**Acyl-coenzyme A thioesterase THEM5 (Them5), Mus musculus [Q9CQJ0]**

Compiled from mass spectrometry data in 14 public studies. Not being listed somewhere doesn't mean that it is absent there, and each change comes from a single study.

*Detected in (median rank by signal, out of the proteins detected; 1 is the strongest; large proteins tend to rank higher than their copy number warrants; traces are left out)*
  paw skin — no. 140 of 6900 (2 studies)
  saliva — no. 340 of 2700 (1 study)
  back skin — no. 1100 of 3600 (1 study)
  skin — no. 1400 of 5500 (2 studies, 1300 to 1500)
  stomach — no. 1800 of 7700 (3 studies, 1600 to 3400)
  forepaw — no. 1300 of 3500 (1 study)
  sciatic nerve — no. 2200 of 6700 (4 studies, 1700 to 3100)
  dorsal root ganglion — no. 3300 of 7900 (3 studies, 2600 to 4100)

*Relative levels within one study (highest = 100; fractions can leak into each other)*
  paw skin 100, sciatic nerve 3, dorsal root ganglion 2

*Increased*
  back skin of adult mice; imiquimod with vehicle gel vs vehicle gel only: 3.7-fold (n=6)

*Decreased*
  sciatic nerve of 4-week-old male mice; spared nerve injury vs sham surgery, 14 days after: 1.6-fold (n=6)
  sciatic nerve tissue of adult mice; low-pain neuromas vs uninjured intact nerves: 1.3-fold (n=6)
  sciatic nerve tissue of adult mice; high-pain neuromas vs uninjured intact nerves: 1.4-fold (n=6)

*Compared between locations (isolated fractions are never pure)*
  Mus musculus; dorsal spinal cord vs dorsal root ganglia: quantified only in DRG (n=6)